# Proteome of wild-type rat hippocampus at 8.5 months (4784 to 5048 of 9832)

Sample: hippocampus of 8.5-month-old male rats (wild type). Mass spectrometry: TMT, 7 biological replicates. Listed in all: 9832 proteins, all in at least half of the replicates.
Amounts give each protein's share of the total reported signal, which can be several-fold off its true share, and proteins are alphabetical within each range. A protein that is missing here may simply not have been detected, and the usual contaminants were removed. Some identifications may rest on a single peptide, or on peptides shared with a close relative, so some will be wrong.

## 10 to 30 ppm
Abhd1 – Protein ABHD1
Abhd17a – Alpha/beta hydrolase domain-containing protein 17A
Accs – 1-aminocyclopropane-1-carboxylate synthase-like
Adgrl2
Adora1 – Adenosine receptor A1
Akap13 – A-kinase anchor protein 13
Akap8l
Anapc2 – Anaphase-promoting complex subunit 2
Anapc7 – Anaphase promoting complex subunit 7
Ankrd63
Ano8 – Anoctamin
Ap1g2 – Junctophilin
Apbb1ip – Amyloid beta A4 precursor protein-binding family B member 1-interacting protein
Apcs – Amyloid P component, serum
Arc – Activity-regulated cytoskeleton-associated protein
Ash2l – ASH2 like histone lysine methyltransferase complex subunit
Asic1 – Acid-sensing ion channel 1
Atp11a – Phospholipid-transporting ATPase
Atp11c – Phospholipid-transporting ATPase
Atrnl1 – Attractin like 1
Bcat2 – Branched-chain-amino-acid aminotransferase, mitochondrial
Bicd1 – BICD cargo adaptor 1
Bnip3 – BCL2 interacting protein 3
C9h2orf69 – Similar to human chromosome 2 open reading frame 69
Cables2 – Cdk5 and Abl enzyme substrate 2
Camk2b – calcium/calmodulin-dependent protein kinase
Carmil3 – Capping protein regulator and myosin 1 linker 3
Cavin3 – Caveolae-associated protein 3
Cbfb – Core-binding factor subunit beta
Cbx1 – Chromobox 1
Ccdc97 – Coiled-coil domain containing 97
Cd2ap – CD2-associated protein
Cdc34 – Cell division cycle 34, ubiqiutin conjugating enzyme
Cldnd1 – Claudin domain containing 1
Cmc2 – COX assembly mitochondrial protein
Cmtm5 – CKLF-like MARVEL transmembrane domain containing 5
Cnot11 – CCR4-NOT transcription complex subunit 11
Cnst – Consortin, connexin sorting protein
Coa6
Commd1 – COMM domain-containing protein 1
Commd2 – COMM domain containing 2
Cox19 – Cytochrome c oxidase assembly protein COX19
Crebbp – histone acetyltransferase
Creld2 – Protein disulfide isomerase Creld2
Crot
Csdc2 – Cold shock domain-containing protein C2
Csrnp1 – Cysteine and serine rich nuclear protein 1
Cstf3 – Cleavage stimulation factor subunit 3
Ctif – Cap binding complex dependent translation initiation factor
Ctu2 – Cytoplasmic tRNA 2-thiolation protein 2
Cuta – Protein CutA
Cwc15 – Spliceosome-associated protein CWC15 homolog
Cxcl14 – C-X-C motif chemokine 14
Cyb5r2 – NADH-cytochrome b5 reductase 2
Cyp2d4 – Cytochrome P450 2D4
Dbr1
Ddx18 – ATP-dependent RNA helicase
Ddx19b
Dennd11 – DENN domain-containing protein 11
Dglucy – D-glutamate cyclase, mitochondrial
Dpy19l1 – Protein C-mannosyl-transferase DPY19L1
Dstyk – Dual serine/threonine and tyrosine protein kinase
Efhd1 – EF-hand domain family, member D1
Elapor2 – Endosome-lysosome associated apoptosis and autophagy regulator family member 2
Emc10 – ER membrane protein complex subunit 10
Endog
Enpp4 – bis(5'-adenosyl)-triphosphatase
Entpd1 – Ectonucleoside triphosphate diphosphohydrolase 1
Entr1 – Endosome-associated-trafficking regulator 1
Epb41l4b – Erythrocyte membrane protein band 4.1 like 4B
Erg28 – Ergosterol biosynthesis 28 homolog
Etnk1 – ethanolamine kinase
Fam20b – FAM20B, glycosaminoglycan xylosylkinase
Fat4 – FAT atypical cadherin 4
Fbxo44 – F-box protein 44
Fig4
Fkbpl – FK506-binding protein-like
Foxo1 – Forkhead box protein O1
Fv1 – Friend virus susceptibility 1
Fxyd1 – Phospholemman
Fyttd1 – UAP56-interacting factor
Gab2 – GRB2-associated-binding protein 2
Gabarap – Gamma-aminobutyric acid receptor-associated protein
Gabra3 – Gamma-aminobutyric acid receptor subunit alpha-3
Gadd45gip1 – Large ribosomal subunit protein mL64
Gas2l1
Gatb – Glutamyl-tRNA(Gln) amidotransferase subunit B, mitochondrial
Gjc2 – Gap junction gamma-2 protein
Gldc
Glmn – Glomulin, FKBP associated protein
Glyctk – Glycerate kinase
Gosr2 – Golgi SNAP receptor complex member 2
Grip2 – Glutamate receptor-interacting protein 2
Grn – Progranulin
Hdlbpl2 – Vigilin
Hmgn1 – High-mobility group nucleosome binding domain 1
Hspb8 – Heat shock protein beta-8
Iqcb1 – IQ motif containing B1
Jmy – Junction mediating and regulatory protein, p53 cofactor
Kctd6 – Potassium channel tetramerization domain containing 6
Kif1c – Kinesin-like protein KIF1C
Kti12 – Protein KTI12 homolog
Lamp5 – Lysosome-associated membrane glycoprotein 5
Lemd3 – Inner nuclear membrane protein Man1
Limk1 – LIM domain kinase 1
LOC680432
LOC685171
Lpcat1 – Lysophosphatidylcholine acyltransferase 1
Lrrc45 – LOC688318 protein
Lrrc49 – Leucine-rich repeat-containing protein 49
Lrrn1 – Leucine-rich repeat neuronal protein 1
Lsm5 – U6 snRNA-associated Sm-like protein LSm5
Lss – Terpene cyclase/mutase family member
Manba – Beta-mannosidase
Map2k5 – Dual specificity mitogen-activated protein kinase kinase 5
Mapk8ip1 – C-Jun-amino-terminal kinase-interacting protein 1
Marchf5 – E3 ubiquitin-protein ligase MARCHF5
Mb21d2 – Nucleotidyltransferase MB21D2
Mcur1 – Mitochondrial calcium uniporter regulator 1
Mdm1 – Nuclear protein MDM1
Mettl3 – mRNA m(6)A methyltransferase
Mfap3l – Microfibrillar-associated protein 3-like
Mfge8 – Lactadherin
Miga1 – Mitoguardin 1
Mllt11 – Protein AF1q
Mmgt1 – ER membrane protein complex subunit 5
Morf4l1 – Mortality factor 4-like protein 1
Mre11 – Double-strand break repair protein MRE11
Mrm3 – Mitochondrial rRNA methyltransferase 3
Mrpl17 – Large ribosomal subunit protein bL17m
Mrpl21 – Large ribosomal subunit protein bL21m
Mrpl27 – Mitochondrial ribosomal protein L27
Mrps30 – Mitochondrial ribosomal protein S30
Msh2 – DNA mismatch repair protein
Msmo1 – Methylsterol monooxygenase 1
Mt1m
Mtfp1
Myorg – Myogenesis-regulating glycosidase
Naaladl1 – Aminopeptidase NAALADL1
Nasp – Nuclear autoantigenic sperm protein
Ndst4 – [heparan sulfate]-glucosamine N-sulfotransferase
Nek1 – non-specific serine/threonine protein kinase
Nes – Nestin
Nfat5 – Nuclear factor of activated T-cells 5
Nfkbil1
Nova1
Nsg1 – Neuronal vesicle trafficking-associated protein 1
Nudt14 – Uridine diphosphate glucose pyrophosphatase NUDT14
Nudt15
Nup88 – Nuclear pore complex protein Nup88
Olfm2 – Noelin-2
Oprl1 – Nociceptin receptor
Osbpl7
Osgepl1 – tRNA N6-adenosine threonylcarbamoyltransferase, mitochondrial
Otub2 – ubiquitinyl hydrolase 1
Oxa1l – OXA1L, mitochondrial inner membrane protein
Paf1 – RNA polymerase II-associated factor 1 homolog
Panx2 – Pannexin-2
Parl – Presenilin-associated rhomboid-like protein, mitochondrial
Pcna – Proliferating cell nuclear antigen
Pde4dip – Phosphodiesterase 4D interacting protein
Pdlim1 – PDZ and LIM domain protein 1
Pdxk – Pyridoxal kinase
Pecam1 – Platelet endothelial cell adhesion molecule
Pelp1 – Proline-, glutamic acid- and leucine-rich protein 1
Pepd – Xaa-Pro dipeptidase
Pex5 – Peroxisomal targeting signal 1 receptor
Phf6 – PHD finger protein 6
Phlpp2 – PH domain leucine-rich repeat-containing protein phosphatase 2
Plppr2 – Phospholipid phosphatase related 2
Pltp – Phospholipid transfer protein
Plxnd1 – Plexin-D1
Pofut1 – GDP-fucose protein O-fucosyltransferase 1
Polr2h – DNA-directed RNA polymerases I, II, and III subunit RPABC3
Porcn – Protein-serine O-palmitoleoyltransferase porcupine
Ppcdc – Phosphopantothenoylcysteine decarboxylase
Ppp1r11 – E3 ubiquitin-protein ligase PPP1R11
Ppp6r1
Prelp – Prolargin
Prickle1 – Prickle planar cell polarity protein 1
Prkg2 – cGMP-dependent protein kinase 2
Psmg1 – Proteasome assembly chaperone 1
Ptprc – Receptor-type tyrosine-protein phosphatase C
Ptprt – protein-tyrosine-phosphatase
Qtrt1 – Queuine tRNA-ribosyltransferase catalytic subunit 1
Rab3d – GTP-binding protein Rab-3D
Rabl3
Ramac – RNA guanine-7 methyltransferase activating subunit
Rars2 – Probable arginine--tRNA ligase, mitochondrial
Rbm42 – RNA-binding protein 42
Retreg3 – Fam134c protein
RGD1560212
Rgma – Repulsive guidance molecule BMP co-receptor a
Ric8b – Synembryn
Rmnd5a
Rnf213 – Ring finger protein 213
Rnf25 – Ring finger protein 25
Rnf7 – cullin-RING-type E3 NEDD8 transferase
Rrm1 – Ribonucleoside-diphosphate reductase
S100a4 – Protein S100-A4
Samd8 – Sphingomyelin synthase-related protein 1
Sdf2 – Stromal cell derived factor 2
Sec23b – Protein transport protein SEC23
Serinc5 – Serine incorporator 5
Serping1 – Plasma protease C1 inhibitor
Serpini1 – Neuroserpin
Sf3b4 – Splicing factor 3B subunit 4
Shpk
Sin3a – Paired amphipathic helix protein Sin3a
Slc1a1 – Excitatory amino acid transporter 3
Slc25a17 – Peroxisomal membrane protein PMP34
Slc25a36 – Solute carrier family 25 member 36
Slc30a7 – Zinc transporter 7
Slc39a6 – Zinc transporter ZIP6
Slc39a7 – Zinc transporter SLC39A7
Slc4a2 – Anion exchange protein 2
Slc6a4 – Sodium-dependent serotonin transporter
Slit3 – Slit homolog 3 protein
Slitrk2 – SLIT and NTRK-like family, member 2
Smpd4 – Sphingomyelin phosphodiesterase 4
Snrpb2 – Small nuclear ribonucleoprotein polypeptide B2
Sox2
Srek1 – Splicing regulatory glutamine/lysine-rich protein 1
Srp9 – Signal recognition particle 9 kDa protein
Ssr4 – Translocon-associated protein subunit delta
Sugp1 – SURP and G-patch domain-containing protein 1
Supt4h1 – SPT4 homolog, DSIF elongation factor subunit
Tapt1
Tbl1x
Tfb1m – Dimethyladenosine transferase 1, mitochondrial
Thg1l – Probable tRNA(His) guanylyltransferase
Thoc3
Timm22 – Mitochondrial import inner membrane translocase subunit Tim22
Tmem230 – Transmembrane protein 230
Tmem38a – Trimeric intracellular cation channel type A
Tmsb10 – Thymosin beta-10
Tnnc1 – Troponin C, slow skeletal and cardiac muscles
Tpd52l1 – Tumor protein D52-like 1
Trpm3 – Transient receptor potential cation channel, subfamily M, member 3
Tsc22d3 – TSC22 domain family protein 3
Ttc39d – Tetratricopeptide repeat domain 39D
Ttc5 – Tetratricopeptide repeat protein 5
Ttgn1 – Trans-Golgi network integral membrane protein TGN38
Ttyh2 – Protein tweety homolog
Tub – Tubby protein homolog
Txnl4a – Thioredoxin-like protein
Txnrd3 – thioredoxin-disulfide reductase (NADPH)
Tyro3 – Tyrosine-protein kinase receptor TYRO3
Ube2d1 – Ubiquitin-conjugating enzyme E2 D1
Ube2d3 – Ubiquitin-conjugating enzyme E2D 2
Ube2j1
Vangl2 – Vang-like protein 2
Vasp – Vasodilator-stimulated phosphoprotein
Vps37a
Vps37c – VPS37C subunit of ESCRT-I
Wdr18 – WD repeat-containing protein 18
Wdr24 – GATOR2 complex protein WDR24
Wdr6 – tRNA (34-2'-O)-methyltransferase regulator WDR6
Wdtc1 – WD and tetratricopeptide repeats protein 1
Xab2 – Pre-mRNA-splicing factor SYF1
Yod1 – Ubiquitin thioesterase OTU1
Yy1 – Transcription factor YY2
Zc3h14 – Zinc finger CCCH domain-containing protein 14
Zdhhc20 – Palmitoyltransferase
Zfp706 – Zinc finger protein 706